# Liver amino acids and biogenic amines in 14-day-old versus 7-day-old C57BL/6 mice

Whole livers were taken from suckling C57BL/6J pups at 14 and 7 days after birth. Amino acids and biogenic amines were measured with a targeted tandem mass spectrometry kit. Both ages precede weaning, so the pups are still on a milk diet.

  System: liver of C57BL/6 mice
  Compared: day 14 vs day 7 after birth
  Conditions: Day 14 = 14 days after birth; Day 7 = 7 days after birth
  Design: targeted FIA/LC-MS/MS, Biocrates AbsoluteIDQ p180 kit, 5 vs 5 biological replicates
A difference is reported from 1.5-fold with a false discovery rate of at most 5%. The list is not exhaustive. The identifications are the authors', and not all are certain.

Of 36 compounds tested, none was higher and 3 lower in “Day 14” than in “Day 7”.

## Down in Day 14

| name | factor | replicates agreeing |
| --- | --- | --- |
| Histamine | 7.6× | 5/5 |
| Putrescine | 4.7× | 5/5 |
| Glutamine | 2.9× | 5/5 |

Between the first and second week, histamine, putrescine and glutamine fall, with histamine showing the largest drop.